**SAFB like transcription modulator (SLTM), Gallus gallus**

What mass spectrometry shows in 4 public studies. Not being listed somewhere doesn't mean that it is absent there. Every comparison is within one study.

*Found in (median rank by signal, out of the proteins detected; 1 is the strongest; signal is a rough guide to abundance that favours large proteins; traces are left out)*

• DT40 cells  #2100 of 5100 (2 studies, 1600 to 2500)
• embryonic fibroblasts  #1400 of 2300 (1 study)
• brain  #2500 of 6300 (1 study)

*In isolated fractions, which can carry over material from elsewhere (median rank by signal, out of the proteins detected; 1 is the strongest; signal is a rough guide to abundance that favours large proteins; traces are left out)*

• DT40 cells, chromatin  #470 of 4200 (1 study)